RPIA Uncharacterized protein in Canis lupus

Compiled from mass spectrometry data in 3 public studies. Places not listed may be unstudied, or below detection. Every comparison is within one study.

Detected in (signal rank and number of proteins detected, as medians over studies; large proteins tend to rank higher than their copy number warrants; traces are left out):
* endothelial colony-forming cells: no. 2300 of 7200 (1 study)

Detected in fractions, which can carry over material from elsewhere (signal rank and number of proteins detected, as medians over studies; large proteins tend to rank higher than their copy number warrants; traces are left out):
* distal colon, mucus: no. 880 of 3600 (1 study)
* cecum, mucus: no. 810 of 2700 (1 study)
* proximal colon, mucus: no. 880 of 3200 (1 study)

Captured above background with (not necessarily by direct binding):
* Pals1-APEX2-EGFP with H2O2 (0 min) vs no-peroxide control [streptavidin pull-downs of APEX2 proximity-labelled proteins from MDCK-II cells]: quantified only in Pals1 0 min (n=3)